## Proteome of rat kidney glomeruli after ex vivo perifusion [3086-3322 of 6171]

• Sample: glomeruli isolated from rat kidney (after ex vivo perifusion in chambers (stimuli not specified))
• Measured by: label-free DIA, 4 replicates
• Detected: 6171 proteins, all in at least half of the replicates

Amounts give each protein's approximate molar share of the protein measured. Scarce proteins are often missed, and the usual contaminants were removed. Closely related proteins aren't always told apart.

rank,gene,accession,name,share (ppm),detected_in
3086,Rbm25,A0A8I6GMR5,RNA binding motif protein 25,9.3,4/4
3087,Stk10,E9PTG8,Serine/threonine-protein kinase 10,9.2,4/4
3088,Uvrag,D3ZKE1,UV radiation resistance associated,9.2,4/4
3089,Kdsr,A0A8I6AMK1,3-dehydrosphinganine reductase,9.2,4/4
3090,Pi4k2a,Q99M64,Phosphatidylinositol 4-kinase type 2-alpha,9.2,4/4
3091,Itsn2,A0A8I6ASA9,Intersectin 2,9.2,4/4
3092,Galk2,Q5XIG6,N-acetylgalactosamine kinase,9.2,4/4
3093,Commd7,A0A8I6G9W5,COMM domain containing 7,9.2,4/4
3094,Xrcc6,E9PT85,X-ray repair cross complementing 6,9.2,4/4
3095,Nhlrc3,A0A8I5ZKD4,NHL repeat containing 3,9.2,4/4
3096,Sel1l,Q80Z70,Protein sel-1 homolog 1,9.2,4/4
3097,Rasl11a,Q6IMA3,Ras-like protein family member 11A,9.2,4/4
3098,Ipo7,D4AE96,Importin 7,9.2,4/4
3099,Drg1,A0A8J8YRV3,Developmentally regulated GTP binding protein 1,9.2,4/4
3100,Sars2,D3ZM09,serine--tRNA ligase,9.1,4/4
3101,Ctbs,Q01460,Di-N-acetylchitobiase,9.1,4/4
3102,Scrib,D3ZWS0,Scribble planar cell polarity protein,9.1,4/4
3103,Gpaa1,F7EVW7,Glycosylphosphatidylinositol anchor attachment 1,9.1,4/4
3104,Rasa3,Q9QYJ2,Ras GTPase-activating protein 3,9.1,4/4
3105,Kank1,A0A8I6AL84,KN motif and ankyrin repeat domains 1,9.1,4/4
3106,Slc9a6,D3ZJ86,Sodium/hydrogen exchanger 6,9.1,4/4
3107,Arhgef2,Q5FVC2,Rho guanine nucleotide exchange factor 2,9.1,4/4
3108,Lyrm9,B2RZD7,LYR motif-containing protein 9,9.1,4/4
3109,Ssrp1,Q04931,FACT complex subunit SSRP1,9.1,4/4
3110,AABR07009572.1,M0RDE4,small monomeric GTPase,9.1,4/4
3111,Commd4,A0A0G2K6N9,COMM domain containing 4,9.1,4/4
3112,Araf,P14056,Serine/threonine-protein kinase A-Raf,9.1,4/4
3113,Ppcs,D4A6X7,Phosphopantothenoylcysteine synthetase,9.1,4/4
3114,Cryzl1,Q5XI39,Crystallin zeta like 1,9.1,4/4
3115,Plbd2,Q4QQW8,Putative phospholipase B-like 2,9,4/4
3116,Mpv17l,D4A908,MPV17 mitochondrial inner membrane protein like,9,4/4
3117,Slc16a12,D4A734,Monocarboxylate transporter 12,9,4/4
3118,Max,P52164,Protein max,9,4/4
3119,Akt1,P47196,RAC-alpha serine/threonine-protein kinase,9,4/4
3120,Mtap,A0A0G2K583,S-methyl-5'-thioadenosine phosphorylase,9,4/4
3121,Selenoo,A0A0G2K1N9,Selenoprotein O,9,4/4
3122,Uqcc4,D4ACY1,Ubiquinol-cytochrome c reductase complex assembly factor 4,8.9,4/4
3123,Slc5a1,P53790,Sodium/glucose cotransporter 1,8.9,4/4
3124,Pde2a,Q01062,"cGMP-dependent 3',5'-cyclic phosphodiesterase",8.9,4/4
3125,Enpp3,P97675,Ectonucleotide pyrophosphatase/phosphodiesterase family member 3,8.9,4/4
3126,Stat5b,P52632,Signal transducer and activator of transcription 5B,8.9,4/4
3127,Ikbkb,Q9QY78,Inhibitor of nuclear factor kappa-B kinase subunit beta,8.9,4/4
3128,Ap3m1,P53676,AP-3 complex subunit mu-1,8.9,4/4
3129,Lrp1,G3V928,Prolow-density lipoprotein receptor-related protein 1,8.9,4/4
3130,Gmpr2,Q5FVP6,GMP reductase,8.9,4/4
3131,Pabpc4,G3V9N0,Polyadenylate-binding protein,8.9,4/4
3132,Rad50,Q9JIL8,DNA repair protein RAD50,8.9,4/4
3133,Myo7a,A0A8J8XYU9,Myosin VIIA,8.9,4/4
3134,Mob2,D3ZLX3,MOB kinase activator 2,8.9,4/4
3135,Gfpt1,P82808,Glutamine--fructose-6-phosphate aminotransferase [isomerizing] 1,8.9,4/4
3136,Tanc1,Q6F6B3,Protein TANC1,8.9,4/4
3137,Cdc42ep4,B1WC33,CDC42 effector protein 4,8.9,4/4
3138,Slc25a40,Q498U3,Mitochondrial glutathione transporter SLC25A40,8.8,4/4
3139,Clasp2,Q99JD4,CLIP-associating protein 2,8.8,4/4
3140,Nup58,P70581,Nucleoporin p58/p45,8.8,4/4
3141,Erlec1,D3ZF97,Endoplasmic reticulum lectin,8.8,4/4
3142,Pcmtd1,D4A629,Protein-L-isoaspartate O-methyltransferase domain-containing protein 1,8.8,3/4
3143,Pef1,Q641Z8,Peflin,8.8,4/4
3144,P3h1,Q9R1J8,Prolyl 3-hydroxylase 1,8.8,4/4
3145,Golgb1,G3V6A8,Golgin B1,8.8,4/4
3146,Dpagt1,F7EMK2,UDP-N-acetylglucosamine--dolichyl-phosphate N-acetylglucosaminephosphotransferase,8.8,4/4
3147,Rassf8,D4AAU5,Ras association domain family member 8,8.8,4/4
3148,Pisd,D3ZAW2,"Phosphatidylserine decarboxylase proenzyme, mitochondrial",8.8,4/4
3149,Rars2,F7FFR1,arginine--tRNA ligase,8.8,4/4
3150,Sdhaf3,Q6TUF2,"Succinate dehydrogenase assembly factor 3, mitochondrial",8.7,4/4
3151,Cdk11b,P46892,Cyclin-dependent kinase 11B,8.7,4/4
3152,Pfkm,P47858,"ATP-dependent 6-phosphofructokinase, muscle type",8.7,4/4
3153,Nedd4l,A0A8I6GLU0,HECT-type E3 ubiquitin transferase,8.7,4/4
3154,Capn5,Q8R4C0,Calpain-5,8.7,4/4
3155,Atg5,Q3MQ06,Autophagy protein 5,8.7,4/4
3156,Rae1,Q3SWS8,mRNA export factor,8.7,4/4
3157,Renbp,P51607,N-acylglucosamine 2-epimerase,8.7,4/4
3158,Nup35,Q68FY1,Nucleoporin NUP35,8.7,4/4
3159,Gpm6a,Q812E9,Neuronal membrane glycoprotein M6-a,8.7,4/4
3160,Ppie,A0A8I6GGK9,Peptidyl-prolyl cis-trans isomerase E,8.7,4/4
3161,Capg,Q6AYC4,Macrophage-capping protein,8.7,4/4
3162,Rnmt,Q5U2U7,mRNA cap guanine-N(7) methyltransferase,8.7,4/4
3163,Mfsd10,D3ZD83,Major facilitator superfamily domain containing 10,8.6,4/4
3164,Sp3,A0A8I6AEE9,Sp3 transcription factor,8.6,4/4
3165,Map2k4,S4VP54,mitogen-activated protein kinase kinase,8.6,4/4
3166,Bnip2,A0A0G2K1P3,BCL2 interacting protein 2,8.6,4/4
3167,Mfn1,Q8R4Z9,Mitofusin-1,8.6,4/4
3168,Steap4,Q4V8K1,Metalloreductase STEAP4,8.6,4/4
3169,Srgap1,F1M287,SLIT-ROBO Rho GTPase activating protein 1,8.6,4/4
3170,Bcl2l1,P53563,Bcl-2-like protein 1,8.6,4/4
3171,Pbxip1,A2VD12,Pre-B-cell leukemia transcription factor-interacting protein 1,8.6,4/4
3172,Luc7l3,D3ZFB2,Luc7-like protein,8.6,4/4
3173,Stx6,Q63635,Syntaxin-6,8.6,4/4
3174,Parl,Q3B8P0,"Presenilin-associated rhomboid-like protein, mitochondrial",8.6,4/4
3175,Itch,A0A0G2K9T1,E3 ubiquitin-protein ligase,8.6,4/4
3176,Tbc1d10a,F7EVS3,"TBC1 domain family, member 10a",8.6,4/4
3177,Fmc1,Q4G012,Protein FMC1 homolog,8.6,4/4
3178,Ufc1,Q6BBI8,Ubiquitin-fold modifier-conjugating enzyme 1,8.6,4/4
3179,Gatb,A0A8I6AHE4,"Glutamyl-tRNA(Gln) amidotransferase subunit B, mitochondrial",8.6,4/4
3180,Bcas3,A0A8I6A420,"BCAS3, microtubule associated cell migration factor",8.6,4/4
3181,Tmem165,Q4V899,Putative divalent cation/proton antiporter TMEM165,8.5,4/4
3182,Mapk14,P70618,Mitogen-activated protein kinase 14,8.5,4/4
3183,Elp2,Q496Z0,Elongator complex protein 2,8.5,4/4
3184,Baat,Q63276,Bile acid-CoA:amino acid N-acyltransferase,8.5,4/4
3185,Ablim1,A0A8I5ZVV8,Actin-binding LIM protein 1,8.5,4/4
3186,Oas1a,Q05961,2'-5'-oligoadenylate synthase 1A,8.5,4/4
3187,Ubqln1,Q9JJP9,Ubiquilin-1,8.5,4/4
3188,Parp9,A0A8J8Y5V1,"Poly (ADP-ribose) polymerase family, member 9",8.5,4/4
3189,Cops6,D3ZI16,COP9 signalosome complex subunit 6,8.5,4/4
3190,Mgat1,Q09325,"Alpha-1,3-mannosyl-glycoprotein 2-beta-N-acetylglucosaminyltransferase",8.5,4/4
3191,Golga5,Q3ZU82,Golgin subfamily A member 5,8.5,4/4
3192,Rbm15,M0R3Z8,RNA binding motif protein 15,8.5,4/4
3193,Otud6b,A0A1W2Q6I2,ubiquitinyl hydrolase 1,8.5,4/4
3194,RGD1309362,F7F0H6,Interferon-inducible GTPase 1-like,8.5,4/4
3195,Jpt1,Q6AXU6,Jupiter microtubule associated homolog 1,8.5,4/4
3196,Sdr39u1,D3ZYY0,"Short chain dehydrogenase/reductase family 39U, member 1",8.4,4/4
3197,6430548M08Rikl,D4A3C2,Similar to RIKEN cDNA 6430548M08,8.4,4/4
3198,Kynu,P70712,Kynureninase,8.4,4/4
3199,Ppp5c,P53042,Serine/threonine-protein phosphatase 5,8.4,4/4
3200,Naa50,A0A8I6G5M7,N-alpha-acetyltransferase 50,8.4,4/4
3201,Pex16,A0A0G2JWT6,Peroxisomal membrane protein PEX16,8.4,4/4
3202,Ap3s1,A0A8I6AKR4,Adaptor related protein complex 3 subunit sigma 1,8.4,4/4
3203,Cd44,P26051,CD44 antigen,8.4,4/4
3204,Nup205,D4A7R3,Nucleoporin 205,8.4,4/4
3205,Ckap5,A0A8I6ALB1,Cytoskeleton associated protein 5,8.4,4/4
3206,Dhrs7b,Q5RJY4,Dehydrogenase/reductase SDR family member 7B,8.4,4/4
3207,Cnot1,G3V7M0,"CCR4-NOT transcription complex, subunit 1",8.4,4/4
3208,Kpna5,Q56R16,Importin subunit alpha-6,8.4,4/4
3209,Mpi,Q68FX1,Mannose-6-phosphate isomerase,8.4,4/4
3210,Plxnd1,D4AA77,Plexin D1,8.4,4/4
3211,Nek7,D3ZBE5,Serine/threonine-protein kinase Nek7,8.4,4/4
3212,Srrm2,A0A8I6A2Y2,Serine/arginine repetitive matrix 2,8.4,4/4
3213,Nans,B1WC26,N-acetylneuraminate synthase,8.4,4/4
3214,Lad1,A0A8I6GI64,Ladinin 1,8.4,4/4
3215,C13h1orf21,D3ZU88,Similar to RIKEN cDNA 1700025G04 gene,8.3,4/4
3216,Pkn1,Q63433,Serine/threonine-protein kinase N1,8.3,4/4
3217,Fbln5,Q9WVH8,Fibulin-5,8.3,4/4
3218,Cdk5rap3,Q9JLH7,CDK5 regulatory subunit-associated protein 3,8.3,4/4
3219,Map7d1,A0A8I5ZM56,MAP7 domain-containing protein 1,8.3,4/4
3220,Thoc1,P59924,THO complex subunit 1,8.3,4/4
3221,Prorp,B5DF07,Mitochondrial ribonuclease P catalytic subunit,8.3,4/4
3222,Mbd2,D4A986,Methyl-CpG binding domain protein 2,8.3,4/4
3223,Reck,A0A0G2JZ40,Reversion-inducing-cysteine-rich protein with kazal motifs,8.3,4/4
3224,Cdk17,O35831,Cyclin-dependent kinase 17,8.3,4/4
3225,Vps28,B5DEN9,Vacuolar protein sorting-associated protein 28 homolog,8.3,4/4
3226,Ppp1r2,P50411,Protein phosphatase inhibitor 2,8.3,4/4
3227,Plat,P19637,Tissue-type plasminogen activator,8.3,4/4
3228,Thoc5,Q68FX7,THO complex subunit 5 homolog,8.3,4/4
3229,Hdac6,D3ZVD8,Histone deacetylase 6,8.3,4/4
3230,Xpc,D4A3D8,"XPC complex subunit, DNA damage recognition and repair factor",8.3,4/4
3231,RT1-Da,Q6MG98,"Histocompatibility 2, class II antigen E alpha",8.3,4/4
3232,Phldb2,D4A779,"Pleckstrin homology-like domain, family B, member 2",8.3,4/4
3233,Chtopl1,M0RDD7,Chromatin target of PRMT1-like 1,8.3,4/4
3234,Bpnt2,D4AD37,"Golgi-resident adenosine 3',5'-bisphosphate 3'-phosphatase",8.3,4/4
3235,Ang2,Q5GAM5,Angiogenin ribonuclease 2,8.2,3/4
3236,Gtf2b,P62916,Transcription initiation factor IIB,8.2,4/4
3237,Trim3,O70277,Tripartite motif-containing protein 3,8.2,4/4
3238,Pex12,O88177,Peroxisome assembly protein 12,8.2,4/4
3239,Camlg,Q6DGG9,Guided entry of tail-anchored proteins factor CAMLG,8.2,4/4
3240,Smdt1,A0A8I6ASM9,"Essential MCU regulator, mitochondrial",8.2,4/4
3241,Lims2,A0A0G2KAE1,LIM and senescent cell antigen-like-containing domain protein,8.2,4/4
3242,Ddx50,A0A8I6AUH3,RNA helicase,8.2,4/4
3243,Adsl,A0A8I5ZTN5,Adenylosuccinate lyase,8.2,4/4
3244,Arhgap31,D4A987,Rho GTPase activating protein 31,8.2,4/4
3245,Paip1,A0A0G2JVP5,Poly(A) binding protein interacting protein 1,8.2,4/4
3246,Nup133,D3Z8B2,Nucleoporin 133,8.2,4/4
3247,Ppp1r8,A6ISV1,"Protein phosphatase 1, regulatory (Inhibitor) subunit 8",8.1,4/4
3248,Sh3gl1,O35964,Endophilin-A2,8.1,4/4
3249,Stk3,O54748,Serine/threonine-protein kinase 3,8.1,4/4
3250,Serping1,Q6P734,Plasma protease C1 inhibitor,8.1,4/4
3251,Atg4b,A0A0G2QC33,Cysteine protease ATG4B,8.1,3/4
3252,Ppm1h,Q5M821,Protein phosphatase 1H,8.1,4/4
3253,Wfs1,E9PT53,Wolframin ER transmembrane glycoprotein,8.1,4/4
3254,Eif2ak2,Q63184,"Interferon-induced, double-stranded RNA-activated protein kinase",8.1,4/4
3255,Htatsf1,D4A997,HIV-1 Tat specific factor 1,8.1,4/4
3256,Tbcd,A0A8I5ZJB6,Tubulin-specific chaperone D,8.1,4/4
3257,Kpna3,A0A8I5ZWC6,Importin subunit alpha,8.1,4/4
3258,Agk,D3Z9L0,"Acylglycerol kinase, mitochondrial",8.1,4/4
3259,Sgpl1,Q8CHN6,Sphingosine-1-phosphate lyase 1,8.1,4/4
3260,Nup85,Q4QQS8,Nuclear pore complex protein Nup85,8.1,4/4
3261,Slc38a10,E9PT23,Solute carrier family 38 member 10,8.1,4/4
3262,Mcat,D3ZPF2,Malonyl-CoA-acyl carrier protein transacylase,8.1,4/4
3263,Flt1,P53767,Vascular endothelial growth factor receptor 1,8.1,4/4
3264,Rab4b,P51146,Ras-related protein Rab-4B,8.1,4/4
3265,Exoc6b,A0A0G2JYR1,Exocyst complex component,8,4/4
3266,Coa6,A0A8I5ZL79,Cytochrome c oxidase assembly factor 6,8,4/4
3267,Mgmt,P24528,Methylated-DNA--protein-cysteine methyltransferase,8,4/4
3268,Rprd1a,D4AAU4,Regulation of nuclear pre-mRNA domain-containing protein,8,4/4
3269,Vamp5,Q9Z2J5,Vesicle-associated membrane protein 5,8,4/4
3270,Hcls1,F7F5Q9,Hematopoietic cell specific Lyn substrate 1,8,4/4
3271,Hnrnpa0,F1M3H8,Heterogeneous nuclear ribonucleoprotein A0,8,4/4
3272,Pik3c3,O88763,Phosphatidylinositol 3-kinase catalytic subunit type 3,8,4/4
3273,Pcnp,Q7TP40,PEST proteolytic signal-containing nuclear protein,8,4/4
3274,P3h2,Q4KLM6,Prolyl 3-hydroxylase 2,8,4/4
3275,Grsf1,A0A8I6G4I5,G-rich RNA sequence binding factor 1,8,4/4
3276,Bcas2,B5DFM8,Pre-mRNA-splicing factor SPF27,8,4/4
3277,Creld2,Q4G063,Protein disulfide isomerase Creld2,8,4/4
3278,Ndfip1,Q5U2S1,NEDD4 family-interacting protein 1,8,4/4
3279,Gstt1,Q01579,Glutathione S-transferase theta-1,8,4/4
3280,Mvb12a,Q6P777,Multivesicular body subunit 12A,8,4/4
3281,Mtx3,D3ZNK1,Metaxin,8,4/4
3282,Ugt1a7,Q64633,UDP-glucuronosyltransferase 1A7,8,4/4
3283,Rab27a,P23640,Ras-related protein Rab-27A,8,4/4
3284,Htra1,Q9QZK5,Serine protease HTRA1,8,4/4
3285,Dnase1,P21704,Deoxyribonuclease-1,7.9,4/4
3286,Herc2,A0A0G2JUC9,HECT-type E3 ubiquitin transferase,7.9,4/4
3287,Galc,A0A8I6AML4,Galactocerebrosidase,7.9,4/4
3288,Pofut2,D3ZUN5,GDP-fucose protein O-fucosyltransferase 2,7.9,4/4
3289,Dennd10,F1LNS2,DENN domain containing 10,7.9,4/4
3290,Ate1,A0A8I6AL43,Arginyl-tRNA--protein transferase 1,7.9,4/4
3291,Fastkd2,Q5M7V7,"FAST kinase domain-containing protein 2, mitochondrial",7.9,4/4
3292,Ctnnbl1,Q4V8K2,Beta-catenin-like protein 1,7.9,4/4
3293,Kidins220,Q9EQG6,Kinase D-interacting substrate of 220 kDa,7.9,4/4
3294,Cog7,Q3T1G7,Conserved oligomeric Golgi complex subunit 7,7.9,4/4
3295,Map1b,P15205,Microtubule-associated protein 1B,7.9,4/4
3296,Rnls,Q5U2W9,Renalase,7.9,4/4
3297,Stambp,Q8R424,STAM-binding protein,7.9,4/4
3298,Slc16a10,Q91Y77,Monocarboxylate transporter 10,7.9,4/4
3299,Wdr44,Q9R037,WD repeat-containing protein 44,7.9,4/4
3300,Commd2,D3ZLN7,COMM domain containing 2,7.9,4/4
3301,Tbc1d13,D4AEG7,"TBC1 domain family, member 13",7.9,4/4
3302,Tspan15,B0BN23,Tetraspanin,7.9,4/4
3303,Spryd7,Q5M7T2,SPRY domain-containing protein 7,7.9,4/4
3304,Sf3a2,Q6AXT8,Splicing factor 3A subunit 2,7.9,4/4
3305,Hbe1,O88752,Globin b1,7.9,4/4
3306,Mettl26,Q497C3,Methyltransferase-like 26,7.9,4/4
3307,Ss18,D4ABC5,SS18 subunit of BAF chromatin remodeling complex,7.8,4/4
3308,Mtor,P42346,Serine/threonine-protein kinase mTOR,7.8,4/4
3309,Cdc42bpa,O54874,Serine/threonine-protein kinase MRCK alpha,7.8,4/4
3310,Erbin,A0A8I6AE43,Erbb2 interacting protein,7.8,4/4
3311,Eps8,F1M3L7,Epidermal growth factor receptor kinase substrate 8,7.8,4/4
3312,Eml4,A0A0G2K2Z0,EMAP like 4,7.8,4/4
3313,Plekha7,A0A8I6GKY3,Pleckstrin homology domain containing A7,7.8,4/4
3314,Stard10,Q5BJN1,StAR-related lipid transfer domain containing 10,7.8,4/4
3315,Utp20,F1LXT3,UTP20 small subunit processome component,7.8,4/4
3316,Ahcyl1,B5DFN2,S-adenosylhomocysteine hydrolase-like protein 1,7.8,4/4
3317,Ccz1,A0A140UHX9,"CCZ1 homolog B, vacuolar protein trafficking and biogenesis associated",7.8,4/4
3318,Mtmr12,Q5FVM6,Myotubularin-related protein 12,7.8,4/4
3319,Zc2hc1a,F7F208,"Zinc finger, C2HC-type containing 1A",7.8,4/4
3320,Slc44a1,Q8VII6,Choline transporter-like protein 1,7.8,4/4
3321,Gatd1,M0R4Z8,Glutamine amidotransferase-like class 1 domain-containing protein 1,7.8,4/4
3322,Pelp1,Q56B11,"Proline-, glutamic acid- and leucine-rich protein 1",7.8,4/4